# EIF4E Eukaryotic translation initiation factor 4E, Sus scrofa

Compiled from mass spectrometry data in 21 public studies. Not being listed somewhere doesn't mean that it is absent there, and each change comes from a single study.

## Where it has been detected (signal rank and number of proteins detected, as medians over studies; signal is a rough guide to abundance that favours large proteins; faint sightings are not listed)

- oocytes — #470 of 1700 (1 study)
- skeletal muscle — #730 of 3000 (1 study)
- endometrium — #1000 of 5100 (1 study)
- pancreas — #1200 of 6000 (1 study)
- peripheral blood mononuclear cells — #850 of 2800 (1 study)
- longissimus dorsi muscle — #1100 of 5100 (1 study)
- liver — #1200 of 5600 (1 study)
- fermented sausage (Sus scrofa with Lactococcus lactis) — #760 of 1900 (1 study)
- breast — #820 of 2200 (1 study)
- lung — #1200 of 4600 (1 study)
- IPEC-J2 cells (Sus scrofa with Salmonella enterica) — #860 of 2100 (1 study)
- right ventricle — #1400 of 5000 (1 study)
- left ventricle — #1500 of 5000 (1 study)
- right atrium — #1600 of 5200 (1 study)
- left atrium — #1600 of 5200 (1 study)
- IPEC-J2 cells — #1000 of 2000 (1 study)
- kidney — #1300 of 3300 (1 study)
- lung — #1500 of 4200 (2 studies, 1200 to 1800)
- airway leukocytes — #1200 of 2400 (1 study)
- cerebral cortex — #1600 of 4600 (1 study)
- lung lower lobe — #1500 of 3200 (1 study)
- stomach pylorus — #1500 of 3000 (1 study)
- lung upper lobe — #1400 of 2900 (1 study)
- anterior pituitary cells — #2200 of 6400 (1 study)
- cecum — #1700 of 3500 (1 study)
- caudate nucleus — #2000 of 5100 (1 study)
- duodenum — #1800 of 3500 (1 study)
- pituitary gland — #2400 of 6400 (1 study)
- heart left ventricle — #2100 of 3500 (1 study)
- distal colon — #2000 of 3200 (1 study)
- jejunum — #2400 of 3500 (1 study)

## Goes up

- 6 months vs 0 months old, small-body Lijiang pigs, in longissimus dorsi muscle of small-body Lijiang pigs: 1.9-fold (n=3)